# Ig-like domain-containing protein (G3MXB5) in Bos taurus

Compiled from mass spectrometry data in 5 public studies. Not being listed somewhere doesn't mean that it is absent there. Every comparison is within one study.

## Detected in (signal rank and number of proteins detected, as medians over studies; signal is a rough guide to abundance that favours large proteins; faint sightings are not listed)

  milk  #25 of 410 (1 study)
  milk (Bos mutus with Bos taurus)  #28 of 410 (1 study)
  milk somatic cells  #140 of 1500 (1 study)
  blood plasma  #75 of 180 (1 study)

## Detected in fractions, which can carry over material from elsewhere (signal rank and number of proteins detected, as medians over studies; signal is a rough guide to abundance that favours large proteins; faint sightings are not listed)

  infant formula, extracellular vesicles  #24 of 480 (1 study)
  oviduct, decellularized extracellular matrix  #700 of 2500 (1 study)

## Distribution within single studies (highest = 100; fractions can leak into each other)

  oviduct decellularized extracellular matrix 100, endometrium decellularized extracellular matrix 58, ovarian cortex decellularized extracellular matrix 30, ovarian medulla decellularized extracellular matrix 28